# SM 22:0;O2

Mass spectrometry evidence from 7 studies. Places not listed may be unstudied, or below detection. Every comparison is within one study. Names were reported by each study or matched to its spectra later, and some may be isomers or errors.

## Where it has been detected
- liver (Mus musculus) | 4 studies
- epididymal adipose tissue (Mus musculus) | 1 study
- cerebral cortex (Mus musculus) | 1 study
- skeletal muscle (Mus musculus) | 1 study
- entorhinal cortex (Mus musculus) | 1 study
- primary visual cortex (Mus musculus) | 1 study
- retina (Mus musculus) | 1 study
- choroid/RPE (Mus musculus) | 1 study

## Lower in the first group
- aged (112 weeks) vs young (8 weeks) — cerebral cortex of male C57BL/6J mice — 2.1× (n=5)
- aged (112 weeks) vs young (8 weeks) — liver of male C57BL/6J mice — 1.7× (n=5)